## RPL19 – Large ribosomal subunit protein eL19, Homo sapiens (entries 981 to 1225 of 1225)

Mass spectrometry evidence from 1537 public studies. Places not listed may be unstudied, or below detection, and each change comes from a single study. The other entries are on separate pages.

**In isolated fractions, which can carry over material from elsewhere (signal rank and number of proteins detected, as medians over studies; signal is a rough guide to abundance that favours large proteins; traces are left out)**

* Man-13 embryonic stem cells, culture medium  #470 of 2300 (1 study)
* HIPEC cells, extracellular vesicles (Homo sapiens with Human betaherpesvirus 5)  #480 of 2300 (1 study)
* K562 cells, lysosomal insoluble fraction  #600 of 3600 (1 study)
* lung adenocarcinoma cell lines, membranes  #480 of 2200 (1 study)
* colorectal cancer organoids, culture medium  #620 of 3700 (1 study)
* RPE1 cells, chromatin  #690 of 4600 (1 study)
* MCF10A cells, extracellular vesicles  #460 of 2100 (1 study)
* pancreatic stellate cells, culture medium  #470 of 2100 (1 study)
* C-33 A cells, cytoplasm  #500 of 2300 (1 study)
* MIA PaCa-2 cells, culture medium  #540 of 2500 (1 study)
* HL-60 cells, SMA-resistant membranes  #400 of 1400 (1 study)
* pancreatic cancer cell lines, culture medium  #700 of 4100 (1 study)
* HEK293 cells, cytosol  #640 of 3500 (1 study)
* PLB-985 cells, extracellular vesicles  #430 of 1500 (1 study)
* KU812 cells, RNA-binding proteome  #420 of 1400 (1 study)
* stomach, ultrafiltrate below 10 kDa  #460 of 1700 (1 study)
* HEK293T cells, mitochondria  #600 of 2800 (2 studies, 590 to 610)
* lung cancer cell lines, culture medium  #730 of 4100 (1 study)
* PLB-985 cells, extracellular vesicles (Homo sapiens with Aspergillus fumigatus)  #450 of 1500 (1 study)
* cancer-associated fibroblasts, culture medium  #750 of 4100 (1 study)
* fibroblasts, nucleus  #960 of 6600 (1 study)
* PC-3 cells, extracellular vesicles  #720 of 3600 (1 study)
* HIPEC cells, extracellular vesicles  #570 of 2200 (1 study)
* SH-SY5Y cells, extracellular neuromelanin-like granules  #520 of 1900 (1 study)
* NCI-H358 cells in decellularized lung scaffold, extracellular matrix extract (Homo sapiens with Rattus norvegicus)  #660 of 3000 (1 study)
* fibroblasts, nucleus (Homo sapiens with Murine respirovirus)  #1000 of 6600 (1 study)
* HEK293 cells, culture medium  #630 of 2500 (1 study)
* COLO 205 cells, extracellular vesicles  #580 of 2100 (1 study)
* Jurkat cells, nucleus  #560 of 1900 (1 study)
* HAP1 cells, nucleus  #580 of 2100 (1 study)
* A549 cells, early endosomes (Homo sapiens with Influenza A virus)  #1100 of 7400 (1 study)
* LoVo cells, extracellular vesicles  #580 of 2000 (1 study)
* LAPC-4 cells, extracellular vesicles  #1000 of 5600 (1 study)
* appendix, lysosome-enriched fraction  #620 of 2100 (1 study)
* iPSC-derived motor neurons, synaptosomes  #790 of 3300 (1 study)
* frontal cortex, sarkosyl-insoluble fraction  #630 of 2100 (1 study)
* MOLM-14 cells, extracellular vesicles  #730 of 2800 (1 study)
* SiHa cells, cytoplasm  #640 of 2200 (1 study)
* HT-29 cells, extracellular vesicles  #670 of 2300 (1 study)
* engineered vascular tissue, soluble extract  #1300 of 8100 (1 study)
* pancreatic ductal adenocarcinoma cells, secretome  #780 of 3100 (1 study)
* HBEC34-KT cells, culture medium  #1000 of 5000 (1 study)
* fibroblasts, mitochondria  #690 of 2300 (1 study)
* MDA-MB-231 cells, culture medium  #740 of 2500 (2 studies, 590 to 890)
* HEK293 cells, soluble fraction  #1000 of 4300 (1 study)
* iPSC-derived astrocytes, extracellular vesicles  #950 of 3600 (1 study)
* PANC-1 cells, culture medium  #850 of 2800 (1 study)
* SHEP21N cells, membranes  #920 of 3200 (1 study)
* ASC52telo cells, extracellular vesicles  #1000 of 3700 (1 study)
* PC-3 cells, membranes  #1200 of 4600 (1 study)
* angular gyrus, sarkosyl-insoluble fraction  #1500 of 7500 (1 study)
* fibroblasts, cytosol  #1400 of 6100 (1 study)
* K562 cells, NP-40-soluble fraction  #1400 of 5400 (1 study)
* fibroblasts, cytosol (Homo sapiens with Murine respirovirus)  #1600 of 5900 (1 study)
* naive pluripotent stem cells, chromatin  #1600 of 5600 (1 study)
* metastatic melanoma tissue, extracellular vesicles  #1700 of 6000 (1 study)
* A549 cells, late endosomes (Homo sapiens with Influenza A virus)  #1900 of 7200 (1 study)
* IMR-90 cells, soluble fraction  #2000 of 7100 (1 study)

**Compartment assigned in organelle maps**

* ribosome  Flp-In 293 cells, U2OS cells, SGBS adipocytes, THP-1 cells, iNeurons, CFBE41o- cells
* cytoplasm  MRC-5 cells, fibroblasts, HCT116 cells

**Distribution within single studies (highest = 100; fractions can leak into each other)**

* thyroid cancer cells 100, kidney cancer cell lines 82, stomach cancer cell lines 76, upper aerodigestive tract cancer cell lines 74, down to autonomic ganglia cancer cell lines 30
* induced pluripotent stem cells 100, neural progenitor cells 68, cortical neurons 43
* hepatocytes 100, hepatic stellate cells 79, liver sinusoidal endothelial cells 52, Kupffer cells 25
* REH cells cell surface 100, EBV B lymphoblastoid cells cell surface 100, RS4;11 cells cell surface 91, SEM cells cell surface 76, down to BEL-1 cells cell surface 31
* SD-1 cells 100, SET-2 cells 91, OCI-AML5 cells 77, SIG-M5 cells 75, down to ML-2 cells 29
* fractions of trophectoderm stem cells: nanovesicles 100, whole 64, extracellular vesicles 19
* adipocytes 100, stromal vascular fraction 57, white adipose tissue 36
* Panc 10.05 cells 100, MIA PaCa-2 cells 62, AsPC-1 cells 39, SW1990 cells 37, down to PANC-1 cells 27
* pancreatic stellate cells 100, PANC-1 and stellate cell co-culture 24, PANC-1 cells 22
* pancreatic stellate cells 100, PANC-1 cells 36, PANC-1 and stellate cell co-culture 29
* bone marrow reticulocytes 100
* fractions of HEK293T cells: microsomes 100, whole 24, SEC61b-positive ER membrane vesicles 16
* fractions of MDA-MB-231 cells: blebbisomes 100, large extracellular vesicles 77, small extracellular vesicles 53, motile vesicles 42

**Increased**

* human 22Rv1 prostate cancer cells | PeS-9 (4 µM, 48 h) vs DMSO vehicle | 1.5-fold (n=3)
* primary B cells isolated from human peripheral blood and cultured | EBV infection (2 days) vs uninfected | 1.6-fold (n=3)
* primary B cells isolated from human peripheral blood and cultured | EBV infection (4 days) vs uninfected | 1.8-fold (n=3)
* primary B cells isolated from human peripheral blood and cultured | EBV infection (7 days) vs uninfected | 1.8-fold (n=3)
* primary B cells isolated from human peripheral blood and cultured | EBV infection (14 days) vs uninfected | 1.6-fold (n=3)
* primary B cells isolated from human peripheral blood and cultured | EBV infection (28 days) vs uninfected | 1.6-fold (n=3)
* concentrated conditioned medium of human bone marrow-derived multipotent stromal cells cultured in serum-free medium | CHIR99021 vs untreated | 1.7-fold (n=4)
* concentrated conditioned medium of human bone marrow-derived multipotent stromal cells cultured in serum-free medium | CHIR99021 plus IFN-gamma vs untreated | 1.9-fold (n=4)
* human bone marrow-derived mesenchymal stromal cells expanded in culture | adipogenic differentiation (14 days) vs undifferentiated | 2.8-fold (n=5)
* surgically resected breast tissue from patients with triple-negative breast cancer | triple-negative breast tumor vs matched adjacent non-tumor tissue | 1.5-fold (n=9)
* acid-extracted nuclear proteins from human H9 embryonic stem cells | passage 9 of conversion vs primed hESCs | 1.6-fold (n=4)
* AIFM1 complex size-exclusion fractions (100-200 kDa) of lysates from human HEK293T cells | AIFM1 knockout vs wild type | quantified only in AIFM1 KO (n=4)
* human HEK293T cells | 15 µM BI8626 (24 h) vs DMSO vehicle | 1.6-fold (n=4)
* human HT-29 colorectal adenocarcinoma cells | 25 µM mitragynine (24 h) vs DMSO vehicle | 1.6-fold (n=5)
* human HT-29 colorectal adenocarcinoma cells | 50 µM mitragynine (24 h) vs DMSO vehicle | 2.2-fold (n=5)
* human Huh7 cells | 10 µM DUBTAC A1 (48 h) vs DMSO | 1.6-fold (n=3)
* human induced pluripotent stem cells 201B7 vs human dermal fibroblasts HDF1388 in culture | iPSC 201B7 vs parental dermal fibroblasts | 1.6-fold (n=3)
* laser-microdissected inner epidermis (excluding stratum corneum) of human skin biopsies | lesional psoriasis skin vs healthy control skin | 1.6-fold (n=8)
* small extracellular vesicles from the supernatant of human iPSC-derived astrocytes | JC polyomavirus infection (day 14) vs mock infection | 1.8-fold (n=4)
* small extracellular vesicles from the supernatant of human iPSC-derived astrocytes | JC polyomavirus infection (day 21) vs mock infection | 2.4-fold (n=4)
* formalin-fixed paraffin-embedded kidney explant tissue from humans | diabetic kidney disease vs non-diseased kidney | 1.5-fold (n=5)
* monocyte-derived myeloid cells from healthy human blood donors vs monocytes from healthy human blood donors | M1 macrophages vs monocytes | 2.5-fold (n=3)
* WHO grade I meningioma tumour tissue from patients | formalin-fixed paraffin-embedded vs fresh frozen preservation | 1.5-fold (n=8)
* primary human myotubes differentiated in culture from skeletal muscle myoblasts in serum-free medium | IGF1 supplementation vs none, day 3 of differentiation | 1.6-fold (n=4)
* conditioned medium of human pancreatic stellate cells | SHP099 vs DMSO | 1.9-fold (n=3)
* single human PC3 prostate cancer cells | cisplatin-induced drug-resistant cells vs parental | 1.6-fold (n=72)
* human induced pluripotent stem cell-derived retinal pigment epithelium monolayers | 48 h after enzymatic dissociation vs undissociated monolayer | 1.5-fold (n=3)
* human THP-1 cells | Semliki Forest virus infection vs mock | 1.6-fold (n=4)
* human thymus tissue | type B3 thymoma vs type A thymoma | 2.1-fold (n=5)

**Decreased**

* human A549 lung carcinoma cells (lysate) | actinomycin D + nutlin-3a vs untreated | 1.6-fold (n=3)
* extracellular vesicles isolated from human amniotic fluid | term vs second trimester gestation | 1.6-fold (n=6)
* sorted CD14++CD16- classical blood monocytes of adults | ARDS vs healthy control | 2-fold (n=4)
* brain organoids derived from human induced pluripotent stem cells | prototypic OROV BeAn infection vs mock | 3.2-fold (n=3)
* brain organoids derived from human induced pluripotent stem cells | novel reassortant OROV infection vs mock | 2.5-fold (n=3)
* chronically stimulated human primary CD8+ T cells expanded in culture | TWS119 (7 µmol/L) vs DMSO | 3.4-fold (n=3)
* human cerebral organoids derived from stem cells | day 43 vs day 0 of differentiation | 1.3-fold (n=4)
* human cerebral organoids derived from stem cells | day 70 vs day 0 of differentiation | 1.7-fold (n=4)
* human cerebral organoids derived from stem cells | day 120 vs day 0 of differentiation | 1.9-fold (n=4)
* 10-week cortical organoids differentiated from human induced pluripotent stem cells vs human induced pluripotent stem cells (UCLiOO017-A-1 line) | cortical organoids (IDMA medium) vs undifferentiated iPSCs | 3.4-fold (n=3)
* cultured human cells | FBL knockdown vs scrambled control, 96 h | 1.7-fold (n=3)
* human neocortex-derived neuroepithelial stem cell cultures | 30 days of differentiation vs undifferentiated stem cells | 2-fold (n=3)
* human neocortex-derived neuroepithelial stem cell cultures | 60 days of differentiation vs undifferentiated stem cells | 1.6-fold (n=3)
* human neocortex-derived neuroepithelial stem cell cultures | 90 days of differentiation vs undifferentiated stem cells | 1.9-fold (n=3)
* human neocortex-derived neuroepithelial stem cell cultures | 120 days of differentiation vs undifferentiated stem cells | 3.9-fold (n=2)
* embryoid bodies differentiated from human HS980 embryonic stem cells vs human HS980 embryonic stem cells | embryoid body differentiation vs undifferentiated stem cells | 1.3-fold (n=3)
* microdissected parenchymal regions of pancreas from pancreatic ductal adenocarcinoma patients | neoplastic parenchyma vs histologically healthy acinar parenchyma | 1.6-fold (n=9)
* human HaCaT keratinocyte cell line | UVA irradiation (24 h) vs unirradiated | 1.5-fold (n=5)
* nucleoli isolated from GFP-NPM1 knock-in human HCT-116 cells expressing GFP nanobody | GFP-nb-killswitch vs GFP-nb alone | 1.6-fold (n=4)
* crude chromatin fraction of human HEK293 cells | heat shock vs control | 1.9-fold (n=3)
* human HEK293T cells | chronic heat stress 39 °C for 4 days vs 37 °C, wild type | 1.6-fold (n=3)
* human HEK293T cells | chronic heat stress 39 °C for 4 days vs 37 °C, Hsp90α knockout | 1.7-fold (n=3)
* lysosomes purified from human HEK293T cells | LYSET knockout vs wild type | 2.1-fold (n=3)
* human induced pluripotent stem cells undergoing hepatogenic differentiation | day 12 of hepatogenic differentiation vs day 0 undifferentiated | 1.8-fold (n=4)
* human induced pluripotent stem cells undergoing hepatogenic differentiation | day 12 of HC3X differentiation vs day 0 undifferentiated | 2-fold (n=4)
* human induced pluripotent stem cells undergoing hepatogenic differentiation | day 20 of HC3X differentiation vs day 0 undifferentiated | 2-fold (n=4)
* human hTERT RPE-1 retinal pigment epithelial cells | ionizing radiation-induced senescence vs proliferating cells | 1.6-fold (n=4)
* human Huh7 hepatoma cells | SARS-CoV infection (24 h) vs mock | 1.5-fold (n=3)
* human Huh7 hepatoma cells | SARS-CoV infection (48 h) vs mock | 1.4-fold (n=3)
* polysomes isolated from human Huh7 cells | poliovirus (3 h) vs mock | 3.5-fold (n=3)
* polysomes isolated from human Huh7 cells | poliovirus (4 h) vs mock | 1.9-fold (n=3)
* human imBMEP-A immortalized bone marrow erythroid progenitor cells | day 7 vs day 0 of differentiation | 2.1-fold (n=8)
* induced hepatocytes differentiated from human iPSCs in culture vs human induced pluripotent stem cells | induced hepatocytes vs iPSCs, both control | 1.7-fold (n=5)
* human hiPSC-derived Ngn2-induced neurons vs human hiPSCs | Ngn2-induced neurons (18 days) vs hiPSCs | 2.3-fold (n=2)
* H9 human embryonic stem cells differentiating into induced neurons by NGN2 induction | day 2 vs day 0 of neuronal differentiation | 1.6-fold (n=2)
* H9 human embryonic stem cells differentiating into induced neurons by NGN2 induction | day 4 vs day 0 of neuronal differentiation | 2-fold (n=2)
* H9 human embryonic stem cells differentiating into induced neurons by NGN2 induction | day 6 vs day 0 of neuronal differentiation | 2.2-fold (n=2)
* H9 human embryonic stem cells differentiating into induced neurons by NGN2 induction | day 8 vs day 0 of neuronal differentiation | 1.8-fold (n=2); this study has 2 more such comparisons
* human iPSC-derived NGN2-induced glial-free excitatory neurons (igNeurons) differentiated from iPSCs | 9 days of differentiation vs undifferentiated iPSCs | 2.8-fold (n=3)
* human iPSC-derived NGN2-induced glial-free excitatory neurons (igNeurons) differentiated from iPSCs | day 40 neurons vs undifferentiated iPSCs | 4.9-fold (n=3)
* human iPSC-derived cells carrying doxycycline-inducible NGN2, cultured feeder-free | day 7 of neuronal induction vs undifferentiated iPSCs | 2.1-fold (n=3)
* human iPSC-derived cells carrying doxycycline-inducible NGN2, cultured feeder-free | day 14 of neuronal induction vs undifferentiated iPSCs | 2.1-fold (n=3)
* infrarenal abdominal aorta tissue from human adults | aneurysm tissue without thrombus vs control aorta | 3.9-fold (n=5)
* human induced pluripotent stem cells differentiated into keratinocytes in culture | day 17 of differentiation vs day 0 | 1.8-fold (n=5)
* human KOLF2.1J iPSCs differentiated into neurons in culture | day 3 of neuronal differentiation vs undifferentiated iPSCs | 1.7-fold (n=5)
* human KOLF2.1J iPSCs differentiated into neurons in culture | day 7 of neuronal differentiation vs undifferentiated iPSCs | 3.1-fold (n=5)
* human KOLF2.1J iPSCs differentiated into neurons in culture | day 10 of neuronal differentiation vs undifferentiated iPSCs | 3.2-fold (n=5)
* human KOLF2.1J iPSCs differentiated into neurons in culture | day 14 of neuronal differentiation vs undifferentiated iPSCs | 2.7-fold (n=5); this study has 2 more such comparisons
* human NGN3-inducible iPSC-derived neurons (NGN3m line) differentiated in culture | day 5 vs day 0 of doxycycline-induced NGN3 differentiation | 2.7-fold (n=3)
* human NGN3-inducible iPSC-derived neurons (NGN3m line) differentiated in culture | day 5 vs day 3 of doxycycline-induced NGN3 differentiation | 1.8-fold (n=3)
* human Ff-I01 iPSCs differentiated into hepatocyte-like cells in 2D culture | day 7 of differentiation vs day 0 iPSCs | 1.9-fold (n=3)
* human Ff-I01 iPSCs differentiated into hepatocyte-like cells in 2D culture | day 9 of differentiation vs day 0 iPSCs | 1.5-fold (n=3)
* human Ff-I01 iPSCs differentiated into hepatocyte-like cells in 2D culture | day 13 of differentiation vs day 0 iPSCs | 1.3-fold (n=3)
* immortalized human KM155C25 skeletal muscle satellite cells | differentiation day 1 (24 h) vs proliferating myoblasts (day -1) | 1.4-fold (n=3)
* immortalized human KM155C25 skeletal muscle satellite cells | differentiation day 2 (48 h) vs proliferating myoblasts (day -1) | 1.4-fold (n=3)
* immortalized human KM155C25 skeletal muscle satellite cells | differentiation day 3 (72 h) vs proliferating myoblasts (day -1) | 2.2-fold (n=3)
* immortalized human KM155C25 skeletal muscle satellite cells | differentiation day 4 (96 h) vs proliferating myoblasts (day -1) | 2.7-fold (n=3)
* formalin-fixed paraffin-embedded liver tissue from patients with hepatocellular carcinoma | lymphocyte-rich hepatocellular carcinoma vs adjacent normal tissue | 5.1-fold (n=13)
* human LUHMES cells differentiated towards neurons in culture | day 15 of differentiation vs day 0, wild type | 1.6-fold (n=3)
* human MDA-MB-231 breast cancer cells | palbociclib (7 days) vs DMSO, in serum-containing medium | 1.8-fold (n=2)
* human MDA-MB-231 breast cancer cells | palbociclib (7 days) vs DMSO, serum-free medium for the last 24 h | 1.3-fold (n=3)
* serum-free culture medium of human MDA-MB-231 breast cancer cells | palbociclib (7 days) vs DMSO | 1.3-fold (n=3)
* extracellular vesicles secreted by human MOLM-14 acute myeloid leukemia cells | 100 nM crenolanib vs DMSO control | 1.6-fold (n=3)
* extracellular vesicles secreted by human MOLM-14 acute myeloid leukemia cells | 10 nM crenolanib plus 50 nM HPI-1 vs DMSO control | 1.6-fold (n=3)
* iPSC-derived neural stem cells from human donors | 3D neurosphere culture vs 2D monolayer culture | 1.3-fold (n=5)
* 3D neural stem cell spheroids derived from human SBAD2 iPSCs by neural induction vs human SBAD2 induced pluripotent stem cells | day 21 neural stem cells vs day 0 iPSCs | 3.7-fold (n=5)
* human neuroblastoma cells | CREB knockdown vs control | 2.8-fold (n=3)
* formalin-fixed paraffin-embedded pancreas tissue from people | acinar cell carcinoma vs normal | 2-fold (n=9)
* formalin-fixed paraffin-embedded pancreas tissue from people | pancreatoblastoma vs normal | 1.5-fold (n=9)
* formalin-fixed paraffin-embedded pancreas tissue from people | pancreatic ductal adenocarcinoma vs normal | 3-fold (n=9)
* human PaTu-8902 pancreatic cancer cells | 5 uM brequinar (24 h) vs DMSO | 1.4-fold (n=3)
* human PaTu-8902 pancreatic cancer cells | 500 nM brequinar (7 days) vs DMSO | 1.4-fold (n=3)
* human PaTu-8902 pancreatic cancer cells | 5 uM brequinar (7 days) vs DMSO | 1.9-fold (n=3)
* human PaTu-8988T pancreatic cancer cells | 5 uM brequinar (24 h) vs DMSO | 1.3-fold (n=3)
* human PC3 prostate cancer cells vs human RWPE-1 benign prostate epithelial cells | PC3 prostate cancer cells vs benign RWPE-1 cells, both in MEM | 1.5-fold (n=3)
* human ReNcell neural stem cells differentiated into neurons | day 8 vs day 0 of neuronal induction, 2D culture | 1.7-fold (n=2)
* human ReNcell neural stem cells differentiated into neurons | day 18 vs day 0 of neuronal induction, 2D culture | 1.9-fold (n=2)
* human ReNcell neural stem cells differentiated into neurons | day 8 vs day 0 of neuronal induction, 3D culture | 1.4-fold (n=2)
* human ReNcell neural stem cells differentiated into neurons | day 18 vs day 0 of neuronal induction, 3D culture | 1.4-fold (n=2)
* human SH-SY5Y neuroblastoma cells infected with Trypanosoma cruzi | ST8Sia2 siRNA silencing vs transfection reagent alone, both infected with T. cruzi | 2.1-fold (n=3)
* human SH-SY5Y neuroblastoma cells | retinoic acid in 10% FBS for 6 days vs undifferentiated | 1.8-fold (n=3)
* human SH-SY5Y neuroblastoma cells | retinoic acid then retinoic acid plus TPA in 10% FBS for 6 days vs undifferentiated | 2-fold (n=3)
* human SH-SY5Y neuroblastoma cells | retinoic acid in 3% FBS for 6 days vs undifferentiated | 1.5-fold (n=3)
* human SH-SY5Y neuroblastoma cells | retinoic acid then retinoic acid plus TPA in 3% FBS for 6 days vs undifferentiated | 1.8-fold (n=3)
* full-thickness skin biopsies from leg wounds of healthy older adults | 2 days after wounding vs 1 day after wounding | 1.6-fold (n=14)
* sonicate fluid from arthroplasty components removed at revision surgery from people | periprosthetic joint infection vs non-infectious arthroplasty failure | 2.2-fold (n=24)
* human pluripotent stem cells differentiating into cerebral organoids | 8 days vs 0 min of differentiation | 1.3-fold (n=4)
* human SW620 colorectal cancer cells | oxaliplatin vs untreated, both with scramble siRNA | 6.6-fold (n=3)
* human SW620 colorectal cancer cells | oxaliplatin vs untreated, both with OGT knockdown | 2.8-fold (n=3)
* formalin-fixed paraffin-embedded testis biopsies from men with azoospermia | Sertoli cell only syndrome vs obstructive azoospermia with normal spermatogenesis | 1.8-fold (n=9)
* PMA-differentiated human THP-1 macrophages vs human THP-1 cells | PMA-differentiated M0 macrophages vs undifferentiated THP-1 monocytes | 1.5-fold (n=3)
* human U1 promonocytic cells latently infected with HIV-1 | DON vs untreated | 1.5-fold (n=3)
* human U1 promonocytic cells latently infected with HIV-1 | DON plus prostratin vs untreated | 1.6-fold (n=3)
* culture supernatant of human U937 cells | TNF plus Smac mimetic plus IDN-6556 (3 h) vs untreated | 2.7-fold (n=4)
* culture supernatant of human U937 cells | IDN-6556 added to TNF plus Smac mimetic (3 h) | 2.3-fold (n=4)
* culture supernatant of human U937 cells | TNF plus Smac mimetic plus IDN-6556 (7 h) vs untreated | 4-fold (n=4)
* culture supernatant of human U937 cells | IDN-6556 added to TNF plus Smac mimetic (7 h) | 2.3-fold (n=4)
* human U937 promonocytic cells | DON vs untreated | 1.7-fold (n=3)
* human U937 promonocytic cells | DON plus prostratin vs untreated | 1.8-fold (n=3)
* human WPMY-1 prostate stromal cells | miR-141 overexpression vs scrambled control | 1.7-fold (n=3)

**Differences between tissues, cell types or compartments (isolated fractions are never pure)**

* Homo sapiens A549 cells | late vs early endosomes, infected without amphotericin B | 1.9-fold lower (n=3)
* Homo sapiens | primary adipocytes vs stromal vascular fraction | 1.6-fold higher (n=7)
* extracellular vesicles isolated by density gradient from postmortem brain tissue of individuals with Alzheimer's disease | density fraction 8 vs fraction 1 | 4.6-fold higher (n=5)
* Homo sapiens CD4+ T cells | nucleus vs cytosol, resting cells | 2.4-fold lower (n=3)
* Homo sapiens CD4+ T cells | membrane/organelle fraction vs cytosol, resting cells | 2.1-fold lower (n=3)
* cortical brain tissue of healthy adult humans | isolated cerebral vessels vs bulk cortical tissue | 2.7-fold higher (n=4)
* conditioned medium of human DiFi colorectal cancer cells | supermeres vs extracellular vesicle pellet, 3D culture | quantified only in EV pellet 3D (n=3)
* laser-capture microdissected formalin-fixed lung tissue from humans | fibroblastic foci vs IPF alveoli | 2-fold higher (n=12)
* Homo sapiens | fibroblasts vs iPSCs | 1.5-fold lower (n=3)
* human HEK293T cells expressing cleavable epitope-tagged REEP5 | microsomes vs cell lysate | 6.7-fold higher (n=3)
* human HEK293T cells expressing cleavable epitope-tagged SEC61b | microsomes vs cell lysate | 4.1-fold higher (n=3)
* Homo sapiens | low-density vs normal-density neutrophils, both from G-CSF-treated donors | 5.6-fold higher (n=6)
* Homo sapiens | low-density vs normal-density neutrophils, both after surgery | 21-fold higher (n=4)
* laser-microdissected formalin-fixed paraffin-embedded lung sections from people with idiopathic pulmonary fibrosis | blood vessels vs alveoli | 2.1-fold higher (n=3)
* Homo sapiens | MCF-7 vs HEK293 cells | 1.6-fold lower (n=3)
* human neural stem cells | nucleus vs whole cell input | 1.6-fold lower (n=4)
* human neural stem cells | nucleus vs cytosol | 1.7-fold lower (n=4)
* Homo sapiens | islets vs exocrine tissue, non-pregnant | 2.4-fold lower (n=6)
* Homo sapiens | stroma vs tumor epithelium | 1.6-fold lower (n=15)
* Homo sapiens | RKO cells vs iPSCs | 1.7-fold lower (n=3)
* Homo sapiens | SCC-25 cells vs HSC-6 cells | 1.6-fold higher (n=3)
* Homo sapiens | skull vs pelvis | 1.6-fold lower (n=15)
* human SW480 colorectal cancer cells | small extracellular vesicles vs cell lysate | 5.1-fold lower (n=3)
* human SW480 colorectal cancer cells | large extracellular vesicles vs cell lysate | 5.5-fold lower (n=3)
* human SW620 colorectal cancer cells | large extracellular vesicles vs cell lysate | 7.5-fold lower (n=3)
* Homo sapiens trophectoderm stem cells | extracellular vesicles vs whole cell lysate | 3.2-fold lower (n=6)

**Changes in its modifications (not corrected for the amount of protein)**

* K153 ubiquitination (GlyGly-Lys) (P84098): human A549-ACE2 cells | SARS-CoV-2 infection (24 h) vs mock | 2.6-fold higher (n=4)
* K180 ubiquitylation (diGly remnant) (P84098): human HAP1 cells | GCN2 knockout vs AAVS1 control, both treated with azacytidine (4 h) | 7.7-fold higher (n=3)
* K181 ubiquitylation (diGly remnant) (P84098): human HAP1 cells | GCN2 knockout vs AAVS1 control, both treated with azacytidine (4 h) | 7.9-fold higher (n=3)
* K186 ubiquitylation (diGly remnant) (P84098): human HAP1 cells | GCN2 knockout vs AAVS1 control, both treated with azacytidine (4 h) | 4.5-fold higher (n=3)
* S13 phosphorylation (P84098): human retinal pigment epithelial cells | USP7 inhibitor (2 h) vs untreated | 1.6-fold higher (n=3)
* S13 phosphorylation (P84098): human retinal pigment epithelial cells | USP7 inhibitor (4 h) vs untreated | 2.2-fold higher (n=2)
* S189 phosphorylation (P84098): human BL-2 Burkitt lymphoma cells | 30 min anti-IgM stimulation vs unstimulated, both with DMSO solvent | 2.1-fold higher (n=2)
* S189 phosphorylation (P84098): human coronary artery endothelial cells in culture | VEGFA (15 min) vs untreated | 5.3-fold higher (n=4)
* S189 phosphorylation (P84098): human D425 medulloblastoma cells | bFGF (50 ng/ml, 5 min) vs PBS, both with DMSO pretreatment | 3-fold lower (n=3)
* S189 phosphorylation (P84098): human D425 medulloblastoma cells | bFGF (50 ng/ml, 5 min) vs PBS, both with C7 pretreatment | 3.2-fold lower (n=2)
* S189 phosphorylation (P84098): human D425 medulloblastoma cells | bFGF (50 ng/ml, 5 min) vs PBS, both with Prostetin pretreatment | 3.1-fold lower (n=3)
* S189 phosphorylation (P84098): human D425 medulloblastoma cells | Prostetin (250 nM, 1 h) vs DMSO, both stimulated with bFGF | 1.9-fold lower (n=3)
* S189 phosphorylation (P84098): human Jurkat T cells | activation for 6 h vs unstimulated | 2.3-fold higher (n=3)
* S189 phosphorylation (P84098): human retinal pigment epithelial cells | USP7 inhibitor (2 h) vs untreated | 1.3-fold higher (n=3)
* S189 phosphorylation (P84098): human retinal pigment epithelial cells | okadaic acid vs untreated | 1.6-fold higher (n=3)
* S37 phosphorylation (P84098): human A549 cells | HBSS starvation (1 h) vs fed DMEM | 2.4-fold lower (n=6)
* Y124 tyrosine phosphorylation (P84098): human HBL1 B-cell lymphoma cells | CSK inhibitor (120 min) vs DMSO | 3-fold higher (n=3)